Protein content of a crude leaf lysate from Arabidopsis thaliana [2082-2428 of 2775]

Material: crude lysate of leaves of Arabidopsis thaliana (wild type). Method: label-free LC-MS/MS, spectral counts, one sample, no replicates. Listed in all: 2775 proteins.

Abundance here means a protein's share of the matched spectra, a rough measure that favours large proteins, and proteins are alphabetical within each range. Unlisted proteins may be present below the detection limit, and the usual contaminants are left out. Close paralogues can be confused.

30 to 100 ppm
gene name,accession,protein
AAO2,Q7G192,Indole-3-acetaldehyde oxidase
ABA2,Q9C826,Xanthoxin dehydrogenase
ABCB28,Q8LPQ6,ABC transporter B family member 28
ABCF3,Q8H0V6,ABC transporter F family member 3
ABCI20,Q9LZ98,ABC transporter I family member 20
ACA4,O22218,"Calcium-transporting ATPase 4, plasma membrane-type"
ACH2,F4HU51,Acyl-CoA hydrolase 2
ACP2,P25701,"Acyl carrier protein 2, chloroplastic"
ADF1,Q39250,Actin-depolymerizing factor 1
AGAL2,Q8RX86,Alpha-galactosidase 2
AGD5,Q9FL69,ADP-ribosylation factor GTPase-activating protein AGD5
AK1,Q9LYU8,"Aspartokinase 1, chloroplastic"
AK2,O23653,"Aspartokinase 2, chloroplastic"
ALAAT2,Q9LDV4,"Alanine aminotransferase 2, mitochondrial"
APL2,P55230,"Glucose-1-phosphate adenylyltransferase large subunit 2, chloroplastic"
ARD4,Q8H185,Acireductone dioxygenase 4
ARGAH1,P46637,"Arginase 1, mitochondrial"
ARL8A,Q8VY57,ADP-ribosylation factor-like protein 8a
ARP4,Q84M92,Actin-related protein 4
ASB1,Q42565,"Anthranilate synthase beta subunit 1, chloroplastic"
At1g02020,AT1G02020,Nitroreductase family protein
At1g02080,AT1G02080,Uncharacterized protein At1g02080
At1g03030,AT1G03030,(thale cress) hypothetical protein
At1g06060,AT1G06060,LisH and RanBPM domains containing protein
At1g06550,Q9SHJ8,3-hydroxyisobutyryl-CoA hydrolase-like protein 5
At1g07660,P59259,Histone H4
At1g10510,AT1G10510,embryo defective 2004
At1g11360,AT1G11360,UspA domain-containing protein
At1g15060,AT1G15060,Alpha/beta hydrolase family protein
At1g15730,AT1G15730,At1g15730/F7H2_7
At1g22410,AT1G22410,Phospho-2-dehydro-3-deoxyheptonate aldolase
At1g23180,AT1G23180,ARM repeat superfamily protein
At1g26160,AT1G26160,5'-deoxynucleotidase
At1g28350,F4HWL4,"Tyrosine--tRNA ligase 2, cytoplasmic"
At1g29040,AT1G29040,50S ribosomal protein L34
At1g29700,AT1G29700,(thale cress) hypothetical protein
At1g29850,AT1G29850,double-stranded DNA-binding family protein
At1g33810,AT1G33810,Uncharacterized protein
At1g42960,AT1G42960,Carboxyltransferase Interactor1
At1g43190,Q6ICX4,Polypyrimidine tract-binding protein homolog 3
At1g48110,AT1G48110,evolutionarily conserved C-terminal region 7
At1g50570,AT1G50570,At1g50570
AT1G51805.1,AT1G51805.1,stress induced factor 3
At1g55160,AT1G55160,WAS/WASL-interacting family protein
At1g60000,AT1G60000,AT1G60000 protein
At1g61900,Q8GUI4,Uncharacterized GPI-anchored protein At1g61900
At1g64500,AT1G64500,F1N19.7
At1g66530,Q9C713,"Arginine--tRNA ligase, cytoplasmic"
At1g66680,AT1G66680,AR401
At1g67350,AT1G67350,At1g67350
At1g69250,AT1G69250,Uncharacterized protein
At1g79720,AT1G79720,(thale cress) hypothetical protein
At2g03420,AT2G03420,Uncharacterized protein At2g03420
At2g19790,O82201,AP-4 complex subunit sigma
At2g23120,AT2G23120,Expressed protein
At2g24395,AT2G24395,Uncharacterized protein
At2g25910,AT2G25910,3'-5' exonuclease domain-containing protein / K homology domain-containing protein / KH domain-containing protein
At2g29260,Q9ZW12,"Tropinone reductase homolog At2g29260, chloroplastic"
At2g29290,Q9ZW13,Tropinone reductase homolog At2g29290
At2g30720,AT2G30720,Uncharacterized protein At2g30720
At2g32160,AT2G32160,carnosine N-methyltransferase
At2g32500,AT2G32500,At2g32500
At2g33220,O49313,NADH dehydrogenase [ubiquinone] 1 alpha subcomplex subunit 13-B
At2g33845,AT2G33845,Expressed protein
At2g34040,AT2G34040,Apoptosis inhibitory protein 5 (API5)
AT2G34430.1,AT2G34430.1,"light-harvesting chlorophyll-protein complex II subunit B1, LIGHT-HARVESTING CHLOROPHYLL-PROTEIN COMPLEX II SUBUNIT B1"
At2g34560,AT2G34560,conserved in ciliated species and in the land plants 1
At2g34740,O64583,Probable protein phosphatase 2C 28
At2g34930,AT2G34930,Disease resistance family protein / LRR family protein
At2g35820,AT2G35820,Uncharacterized protein At2g35820
At2g40290,Q9SIZ2,Eukaryotic translation initiation factor 2 subunit alpha homolog
At2g44640,AT2G44640,Expressed protein
At2g45180,AT2G45180,At2g45180
At2g45640,O64644,Histone deacetylase complex subunit SAP18
At3g01660,AT3G01660,At3g01660
At3g01850,AT3G01850,Ribulose-phosphate 3-epimerase
At3g01920,AT3G01920,Threonylcarbamoyl-AMP synthase
At3g01980,AT3G01980,NAD(P)-binding Rossmann-fold superfamily protein
At3g03100,Q9M9M9,Probable NADH dehydrogenase [ubiquinone] 1 alpha subcomplex subunit 12
At3g04600,Q9SR15,"Tryptophan--tRNA ligase, cytoplasmic"
At3g05625,AT3G05625,At3g05625
At3g10405,AT3G10405,At3g10405
AT3G12670.1,AT3G12670.1,"CTP synthase 2, embryo defective 2742"
At3g13800,AT3G13800,At3g13800
At3g19000,AT3G19000,2-oxoglutarate (2OG) and Fe(II)-dependent oxygenase superfamily protein
AT3G23640.3,AT3G23640.3,heteroglycan glucosidase 1
At3g25545,AT3G25545,AT3g25550/MWL2_17
At3g27050,AT3G27050,AT3g27050/MOJ10_14
At3g27570,AT3G27570,AT3g27570/MMJ24_12
At3g45770,Q8LCU7,"Enoyl-[acyl-carrier-protein] reductase, mitochondrial"
At3g48140,AT3G48140,(thale cress) hypothetical protein
At3g51660,AT3G51660,MIF/D-DT-like 3
At3g59020,F4J738,Importin beta-like SAD2 homolog
At3g61080,Q9LEW8,"Protein-ribulosamine 3-kinase, chloroplastic"
At4g00585,AT4G00585,Transmembrane protein
AT4G00860.1,AT4G00860.1,Arabidopsis thaliana ozone-induced protein 1
At4g01883,AT4G01883,Coenzyme Q-binding protein COQ10 START domain-containing protein
AT4G02120.2,AT4G02120.2,CTP synthase 3
At4g04402,AT4G04402,Histidine-containing phosphotransfer protein
At4g08520,Q8H1F4,Coatomer subunit zeta-3
At4g09520,AT4G09520,Uncharacterized protein AT4g09520
At4g10480,Q9SZY1,Nascent polypeptide-associated complex subunit alpha-like protein 4
At4g13180,AT4G13180,Uncharacterized protein
At4g13200,Q8LDV3,"Uncharacterized protein At4g13200, chloroplastic"
At4g14930,AT4G14930,(thale cress) hypothetical protein
At4g16800,F4JML5,"Probable enoyl-CoA hydratase 2, mitochondrial"
At4g17470,AT4G17470,Ca2+-activated RelA-spot homolog
At4g22690,AT4G22690,"cytochrome P450, family 706, subfamily A, polypeptide 1"
At4g24350,AT4G24350,Phosphorylase superfamily protein
At4g27740,Q2V3E2,Protein yippee-like At4g27740
At4g28300,AT4G28300,Formin-like protein (DUF1421)
At4g29490,AT4G29490,Xaa-Pro dipeptidase
At4g31480,Q9SV21,Coatomer subunit beta-1
At4g32930,AT4G32930,Uncharacterized protein
At4g38370,AT4G38370,Phosphoglycerate mutase family protein
At5g01260,AT5G01260,Carbohydrate-binding-like fold
At5g02160,AT5G02160,FtsH5 Interacting Protein
At5g03660,AT5G03660,Uncharacterized protein
At5g03905,Q8LCY2,"Iron-sulfur assembly protein IscA-like 2, mitochondrial"
At5g07830,Q9FF10,Heparanase-like protein 1
At5g08160,AT5G08160,serine/threonine protein kinase 3
At5g10460,AT5G10460,At5g10460
At5g11340,AT5G11340,N-terminal acetyltransferase 50
At5g11580,AT5G11580,Regulator of chromosome condensation (RCC1) family protein
At5g11680,AT5G11680,Classical AGP protein
AT5G14030.1,AT5G14030.1,
At5g18200,Q9FK51,ADP-glucose phosphorylase
At5g19050,AT5G19050,Uncharacterized protein
At5g19150,Q94AF2,ATP-dependent (S)-NAD(P)H-hydrate dehydratase
At5g24460,AT5G24460,Uncharacterized protein
At5g24690,AT5G24690,Uncharacterized protein At5g24690
At5g27560,AT5G27560,"DUF1995 domain protein, putative (DUF1995)"
At5g39410,Q8LGI2,Probable mitochondrial saccharopine dehydrogenase-like oxidoreductase At5g39410
At5g39590,AT5G39590,oxidation resistance 5
At5g42100,Q9FHX5,"Glucan endo-1,3-beta-glucosidase 10"
At5g42770,AT5G42770,(thale cress) hypothetical protein
AT5G43960.1,AT5G43960.1,
At5g44410,Q9FI25,Berberine bridge enzyme-like 27
At5g46580,Q9LS25,"Pentatricopeptide repeat-containing protein At5g46580, chloroplastic"
At5g47890,Q9FIJ2,NADH dehydrogenase [ubiquinone] 1 alpha subcomplex subunit 2
At5g57170,AT5G57170,MIF/D-DT-like 1
AT5G59613.2,AT5G59613.2,
At5g61820,AT5G61820,Stress up-regulated Nod 19 protein
At5g65840,AT5G65840,Thioredoxin superfamily protein
At5g67630,AT5G67630,"Reptin, RVB2, RuvBL2, Tip49b"
ATAB2,Q9SFB3,"Protein TAB2 homolog, chloroplastic"
ATS3A,Q681K2,Embryo-specific protein ATS3A
B''ALPHA,Q9XGR4,Serine/threonine protein phosphatase 2A regulatory subunit B''alpha
BAG4,Q8RX71,BAG family molecular chaperone regulator 4
BCHC2,F4IG73,BEACH domain-containing protein C2
BOLA2,Q9FIC3,Protein BOLA2
BRR2A,Q9SYP1,DExH-box ATP-dependent RNA helicase DExH12
BXL5,Q9LJN4,Probable beta-D-xylosidase 5
CAR8,O49303,Protein C2-DOMAIN ABA-RELATED 8
CAS1,P38605,Cycloartenol synthase
CATHB2,Q93VC9,Cathepsin B-like protease 2
CBR1,Q9ZNT1,NADH--cytochrome b5 reductase 1
CCR4-3,Q9LS39,Carbon catabolite repressor protein 4 homolog 3
CDI,Q9XIP8,Protein CDI
CEQORH,Q9SV68,Chloroplast envelope quinone oxidoreductase homolog
CER26,Q9SVM9,Protein ECERIFERUM 26
CESA3,Q941L0,Cellulose synthase A catalytic subunit 3 [UDP-forming]
CHUP1,Q9LI74,"Protein CHUP1, chloroplastic"
CHY1,Q9LKJ1,3-hydroxyisobutyryl-CoA hydrolase 1
COAD,Q9ZPV8,Phosphopantetheine adenylyltransferase
COX2,P93285,Cytochrome c oxidase subunit 2
CPSF160,Q9FGR0,Cleavage and polyadenylation specificity factor subunit 1
CRK2,Q9CAL3,Cysteine-rich receptor-like protein kinase 2
CRSP,Q9LNU1,CO(2)-response secreted protease
CSN1,P45432,COP9 signalosome complex subunit 1
CSN7,Q94JU3,COP9 signalosome complex subunit 7
CSY2,Q9LXS6,"Citrate synthase 2, peroxisomal"
CuAOalpha2,F4IAX0,"Amine oxidase [copper-containing] alpha 2, peroxisomal"
CUTA,P93009,"Protein CutA, chloroplastic"
CXXS1,Q8LDI5,Thioredoxin-like protein CXXS1
CYTB5-C,Q9ZNV4,Cytochrome B5 isoform C
CYTB5-D,Q9ZWT2,Cytochrome B5 isoform D
CYTB5-E,Q42342,Cytochrome b5 isoform E
DEGP7,Q8RY22,Protease Do-like 7
DRP2A,Q9SE83,Dynamin-2A
DRP3A,Q8S944,Dynamin-related protein 3A
DRT102,Q05212,DNA damage-repair/toleration protein DRT102
DSK2B,Q9SII8,Ubiquitin domain-containing protein DSK2b
ECR1,O65041,NEDD8-activating enzyme E1 catalytic subunit
EDS1,Q9SU72,Protein EDS1
EIF(ISO)4E,O04663,Eukaryotic translation initiation factor isoform 4E
EIF4B1,Q9LIN5,Eukaryotic translation initiation factor 4B1
EIF4B3,Q9SZP8,Eukaryotic translation initiation factor 4B3
EIF4E1,O23252,Eukaryotic translation initiation factor 4E-1
EIF6-2,Q9M060,Eukaryotic translation initiation factor 6-2
ELF5A-3,Q9C505,Eukaryotic translation initiation factor 5A-3
ENODL15,Q9SZ51,Early nodulin-like protein 15
EPSIN1,Q8VY07,Clathrin interactor EPSIN 1
EPSIN2,Q67YI9,Clathrin interactor EPSIN 2
ETFA,Q9C6I6,"Electron transfer flavoprotein subunit alpha, mitochondrial"
ETFB,Q9LSW8,"Electron transfer flavoprotein subunit beta, mitochondrial"
EULS3,Q945P1,Ricin B-like lectin EULS3
FKBP16-1,Q944B0,"Peptidyl-prolyl cis-trans isomerase FKBP16-1, chloroplastic"
FLA9,Q9ZWA8,Fasciclin-like arabinogalactan protein 9
FLK,Q9SR13,Flowering locus K homology domain
FLS1,Q96330,Flavonol synthase/flavanone 3-hydroxylase
FSD3,Q9FMX0,"Superoxide dismutase [Fe] 3, chloroplastic"
FUC95A,Q8L7W8,Alpha-L-fucosidase 2
GAMMACA3,Q94AU7,"Gamma carbonic anhydrase 3, mitochondrial"
GAPCP1,Q9SAJ6,"Glyceraldehyde-3-phosphate dehydrogenase GAPCP1, chloroplastic"
GAT1,Q9SEU7,"Thioredoxin M3, chloroplastic"
GC1,Q9SJU9,"Epimerase family protein SDR39U1 homolog, chloroplastic"
GC5,Q0WVL7,Golgin candidate 5
GGT3,Q9M0G0,Glutathione hydrolase 3
GID8,Q84WK5,Protein GID8 homolog
GLCNAC1PUT1,Q940S3,UDP-N-acetylglucosamine diphosphorylase 1
GLL23,Q8W4H8,Inactive GDSL esterase/lipase-like protein 23
GLUTRBP,Q9LU39,"Glutamyl-tRNA reductase-binding protein, chloroplastic"
GNAT7,Q94AC8,"GCN5-related N-acetyltransferase 7, chloroplastic"
GRXC4,Q8LFQ6,Glutaredoxin-C4
GSNAP,Q9SPE5,Gamma-soluble NSF attachment protein
HDT2,Q56WH4,Histone deacetylase HDT2
HIPL1,Q9SSG3,HIPL1 protein
HIPL2,Q94F08,HIPL2 protein
HISN7,Q6NPM8,"Bifunctional phosphatase IMPL2, chloroplastic"
HMGCL,O81027,"Hydroxymethylglutaryl-CoA lyase, mitochondrial"
HPD,P93836,4-hydroxyphenylpyruvate dioxygenase
IPP1,Q38929,"Isopentenyl-diphosphate Delta-isomerase I, chloroplastic"
KDSA2,Q6NQL4,2-dehydro-3-deoxyphosphooctonate aldolase 2
KIN10,Q38997,SNF1-related protein kinase catalytic subunit alpha KIN10
LEA14,O03983,Probable desiccation-related protein LEA14
LEC,Q9LJR2,Lectin-like protein LEC
LSM8,Q8VYI0,Sm-like protein LSM8
MAP1A,Q9SLN5,Methionine aminopeptidase 1A
MAP65-1,Q9FLP0,65-kDa microtubule-associated protein 1
MBD11,Q9LW00,Methyl-CpG-binding domain-containing protein 11
MIC60,Q9ASV5,"MICOS complex subunit MIC60, mitochondrial"
MPC4,O49636,Mitochondrial pyruvate carrier 4
MPH1,Q9FL44,Protein MAINTENANCE OF PSII UNDER HIGH LIGHT 1
MSI2,O22468,WD-40 repeat-containing protein MSI2
MSRB5,Q9ZS91,Peptide methionine sulfoxide reductase B5
MTV1,Q9C5H4,Protein MODIFIED TRANSPORT TO THE VACUOLE 1
NADK2,Q9C5W3,"NAD kinase 2, chloroplastic"
NAGLU,Q9FNA3,Alpha-N-acetylglucosaminidase
NCBP,Q9FK59,Eukaryotic translation initiation factor NCBP
NCL,Q8L636,Sodium/calcium exchanger NCL
NIFU2,Q93W20,"NifU-like protein 2, chloroplastic"
NIFU3,Q84RQ7,"NifU-like protein 3, chloroplastic"
NRPB8A,O81097,DNA-directed RNA polymerases II and V subunit 8A
NSF,Q9M0Y8,Vesicle-fusing ATPase
NTR1,Q39243,"Thioredoxin reductase 1, mitochondrial"
NUCL1,Q9FVQ1,Nucleolin 1
NUP50A,Q9C829,Nuclear pore complex protein NUP50A
OEP24B,Q8H0Y1,"Outer envelope pore protein 24B, chloroplastic"
OST48,Q944K2,Dolichyl-diphosphooligosaccharide--protein glycosyltransferase 48 kDa subunit
PAE7,Q940J8,Pectin acetylesterase 7
PAHX,Q9ZVF6,Phytanoyl-CoA dioxygenase
PAP4,Q9LU85,"Probable plastid-lipid-associated protein 4, chloroplastic"
PAP8,Q941D3,"Probable plastid-lipid-associated protein 8, chloroplastic"
PCO3,Q1G3U6,Plant cysteine oxidase 3
PDF1A,Q9FV53,"Peptide deformylase 1A, chloroplastic/mitochondrial"
PDS,Q07356,"15-cis-phytoene desaturase, chloroplastic/chromoplastic"
PFD2,Q9LJ98,Prefoldin subunit 2
PFD3,P57741,Prefoldin subunit 3
PFD4,Q9M4B5,Prefoldin subunit 4
PFD6,Q2HIK4,Prefoldin subunit 6
PFP-ALPHA2,Q9C9K3,Pyrophosphate--fructose 6-phosphate 1-phosphotransferase subunit alpha 2
PGRL1A,Q8H112,"PGR5-like protein 1A, chloroplastic"
PHB2,Q9ZNT7,"Prohibitin-2, mitochondrial"
PLAT2,Q9SIE7,PLAT domain-containing protein 2
PLC2,Q39033,Phosphoinositide phospholipase C 2
PLGG1,Q9FVQ4,"Plastidal glycolate/glycerate translocator 1, chloroplastic"
PMRT15,Q8GWT4,Protein arginine N-methyltransferase 1.5
PNSL2,Q9XI73,"Photosynthetic NDH subunit of lumenal location 2, chloroplastic"
PNSL3,Q9SGH4,"Photosynthetic NDH subunit of lumenal location 3, chloroplastic"
PPT1,Q8RXN3,"Phosphoenolpyruvate/phosphate translocator 1, chloroplastic"
PREP2,Q8VY06,"Presequence protease 2, chloroplastic/mitochondrial"
PRMT13,Q84W92,Probable histone-arginine methyltransferase 1.3
PTAC6,Q9XI19,"PLASTID TRANSCRIPTIONALLY ACTIVE protein 6, chloroplastic"
PYD2,Q9FMP3,Dihydropyrimidinase
PYD3,Q8H183,Beta-ureidopropionase
QCR7-1,Q9SUU5,"Cytochrome b-c1 complex subunit 7-1, mitochondrial"
RABA1C,Q9FK68,Ras-related protein RABA1c
RACK1B,Q9C4Z6,Small ribosomal subunit protein RACK1y
RAF24,O64768,RAF-like serine/threonine-protein kinase 24
RANBP1C,P92985,Ran-binding protein 1 homolog c
RBP47B',Q8VXZ9,Polyadenylate-binding protein RBP47B'
REC1,F4HS99,Protein REDUCED CHLOROPLAST COVERAGE 1
RFNR1,Q9M0V6,"Ferredoxin--NADP reductase, root isozyme 1, chloroplastic"
RGTA1,Q8VYB7,Geranylgeranyl transferase type-2 subunit alpha 1
RPL18AC,Q9LUD4,Large ribosomal subunit protein eL20x
RPL19C,P49693,Large ribosomal subunit protein eL19y
rpl32,P61847,Large ribosomal subunit protein bL32c
RPL32B,Q9FHG2,Large ribosomal subunit protein eL32y
RPL35AB,Q9FZH0,Large ribosomal subunit protein eL33z
RPL35AC,Q9C912,Large ribosomal subunit protein eL33y
RPL8C,Q42064,Large ribosomal subunit protein uL2x
RPN2,Q93Z16,Dolichyl-diphosphooligosaccharide--protein glycosyltransferase subunit 2
RPN3B,Q9LQR8,26S proteasome non-ATPase regulatory subunit 3 homolog B
RPN9A,Q8RWF0,26S proteasome non-ATPase regulatory subunit 13 homolog A
RPP1B,O23095,Large ribosomal subunit protein P1z
RPS3B,Q9M339,Small ribosomal subunit protein uS3y
RUB1,Q9SHE7,Ubiquitin-NEDD8-like protein RUB1
S-ACP-DES5,Q9M879,"Stearoyl-[acyl-carrier-protein] 9-desaturase 5, chloroplastic"
SAMC1,Q94AG6,"S-adenosylmethionine carrier 1, chloroplastic/mitochondrial"
SBT1.6,O49607,Subtilisin-like protease SBT1.6
SBT2.6,Q9SZV5,Subtilisin-like protease SBT2.6
SCPL50,Q9M9Q6,Serine carboxypeptidase-like 50
SCPL51,Q67Y83,Serine carboxypeptidase-like 51
SDH6,Q941A6,"Succinate dehydrogenase subunit 6, mitochondrial"
SDR3a,O80713,Short-chain dehydrogenase reductase 3a
SDRA,Q9S9W2,Short-chain dehydrogenase/reductase SDRA
SEC23A,Q84WV4,Protein transport protein SEC23 A
SEC23B,Q8H0S3,Protein transport protein SEC23 B
SGT1A,Q9SUR9,Protein SGT1 homolog A
SLY1,Q9SL48,SEC1 family transport protein SLY1
SNX2A,Q8L5Z7,Sorting nexin 2A
SS4,Q0WVX5,"Probable starch synthase 4, chloroplastic/amyloplastic"
STR4,Q9M158,"Rhodanese-like domain-containing protein 4, chloroplastic"
STR9,O48529,"Rhodanese-like domain-containing protein 9, chloroplastic"
SYP121,Q9ZSD4,Syntaxin-121
SYT1,Q9SKR2,Synaptotagmin-1
TGD2,Q9LTR2,"Protein TRIGALACTOSYLDIACYLGLYCEROL 2, chloroplastic"
TIC21,Q9SHU7,"Protein TIC 21, chloroplastic"
TIC22,Q9SZB2,"Protein TIC 22, chloroplastic"
TIF3C1,O49160,Eukaryotic translation initiation factor 3 subunit C
TIF4A-2,P41377,Eukaryotic initiation factor 4A-2
TIM9,Q9XGX9,Mitochondrial import inner membrane translocase subunit TIM9
TOC34,Q38906,"Translocase of chloroplast 34, chloroplastic"
TOM40-1,Q9LHE5,Mitochondrial import receptor subunit TOM40-1
TPK1,B9DGU7,Thiamine pyrophosphokinase 1
TPS5,O23617,"Alpha,alpha-trehalose-phosphate synthase [UDP-forming] 5"
TRM112A,Q8LFJ5,Multifunctional methyltransferase subunit TRM112 homolog A
TRX2,Q38879,Thioredoxin H2
TTG1,Q9XGN1,Protein TRANSPARENT TESTA GLABRA 1
UBC27,Q9FI61,Ubiquitin-conjugating enzyme E2 27
UBC28,Q94F47,Ubiquitin-conjugating enzyme E2 28
UBL5,Q9FGZ9,Ubiquitin-like protein 5
UBP1C,Q9LJH8,Oligouridylate-binding protein 1C
UCH2,O04482,Ubiquitin carboxyl-terminal hydrolase 2
UGT76C1,Q9FI99,UDP-glycosyltransferase 76C1
URE,Q9SR52,Urease
VDAC4,Q9FKM2,Mitochondrial outer membrane protein porin 4
VHA-d2,Q9LHA4,V-type proton ATPase subunit d2
VPS26A,Q9FJD0,Vacuolar protein sorting-associated protein 26A
VPS35C,A8R7K9,Vacuolar protein sorting-associated protein 35C
VSP1,O49195,Vegetative storage protein 1
WCRKC1,Q9FG36,"Thioredoxin-like 3-1, chloroplastic"
WEB1,O48724,Protein WEAK CHLOROPLAST MOVEMENT UNDER BLUE LIGHT 1
XDH1,Q8GUQ8,Xanthine dehydrogenase 1
YMF19,P93303,ATP synthase protein YMF19
ZFN1,Q8GXX7,Zinc finger CCCH domain-containing protein 33